Title: C-X-C motif chemokine 16 (Cxcl16) in Mus musculus

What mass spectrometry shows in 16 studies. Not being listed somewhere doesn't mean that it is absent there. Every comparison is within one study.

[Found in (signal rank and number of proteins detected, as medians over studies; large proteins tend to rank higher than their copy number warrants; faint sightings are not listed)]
- cerebrospinal fluid; rank 510 of 1900 (4 studies, 360 to 630)
- spinal cord macrophages; rank 4300 of 8400 (1 study)

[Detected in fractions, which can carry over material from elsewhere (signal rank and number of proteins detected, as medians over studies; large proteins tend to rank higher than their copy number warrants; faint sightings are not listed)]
- 8661 pancreatic cancer cells, culture medium; rank 100 of 2600 (1 study)
- pancreatic cancer cells, culture medium; rank 410 of 2800 (1 study)
- gonadal white adipocytes, culture medium; rank 1700 of 6900 (1 study)

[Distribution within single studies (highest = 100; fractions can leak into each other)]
- fractions of 4T1 cells: small extracellular vesicles 100, 2800 g pellet 11, blebbisomes 10, large extracellular vesicles 8

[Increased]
- membrane fraction of bone marrow cells from INR leukemic mice co-cultured with bone marrow endothelial cells | Compound 27 Elovl1 inhibitor (7 days) vs vehicle | 3.4-fold (n=3)
- cerebrospinal fluid of mice | A30P alpha-synuclein transgenic vs wild type, at 18 months of age | 2.6-fold (n=6)
- cerebrospinal fluid of mice | 18 months vs 3 months of age, A30P transgenic | 2.8-fold (n=6)
- primary hepatocytes isolated from mouse liver, cultured | Lrrc58 siRNA B vs scramble siRNA | 1.5-fold (n=5)
- MutuDC dendritic cell line from mouse | bafilomycin A1 vs mock | 4.4-fold (n=3)

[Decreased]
- bone marrow-derived macrophages differentiated in vitro with M-CSF from C57BL/6J mice | LPS plus dexamethasone vs LPS alone (24 h) | 1.6-fold (n=4)
- cerebrospinal fluid of 3-month-old C57BL/6J mice | pexidartinib (PLX3397) microglia depletion vs untreated control | 1.8-fold (n=9)
- medium conditioned for 24 h by gonadal white adipose tissue adipocytes from high-fat-diet-fed mice | medium from Atg7 knockout adipocytes vs medium from wild type adipocytes, both on high-fat diet | 18-fold (n=4)
- conditioned medium of cultured pancreatic cancer cells derived from KPCP mouse tumors | BB94 vs DMSO | 8.9-fold (n=3)
- serum-free conditioned medium of mouse RAW264.7 macrophage cells | DMXAA (4 h) vs DMSO | 1.5-fold (n=3)

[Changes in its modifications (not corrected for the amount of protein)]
- S143 O-GalNAc glycosylation (Q8BSU2): submandibular gland of six-month-old female mice | Galnt3 knockout vs wild type | 1.4-fold higher (n=2)
- S143 O-GalNAc glycosylation (Q8BSU2): submandibular gland of six-month-old male mice | Galnt3 knockout vs wild type | 1.4-fold higher (n=2)